== CCDC127 protein (CCDC127) in Bos taurus ==

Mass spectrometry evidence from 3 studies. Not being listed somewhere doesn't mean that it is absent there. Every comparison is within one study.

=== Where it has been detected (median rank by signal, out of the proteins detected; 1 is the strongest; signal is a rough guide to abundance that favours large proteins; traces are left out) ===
embryo	#1000 of 1700 (1 study)
myoblasts	#2500 of 4800 (1 study)

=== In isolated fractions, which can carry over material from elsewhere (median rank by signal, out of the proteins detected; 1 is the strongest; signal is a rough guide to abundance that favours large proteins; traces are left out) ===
heart, mitochondria	#600 of 3500 (1 study)

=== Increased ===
conventional differentiation medium vs undifferentiated myoblasts in myoblast medium — primary bovine myoblast lines derived from skeletal muscle and expanded in culture — 1.8× (n=2)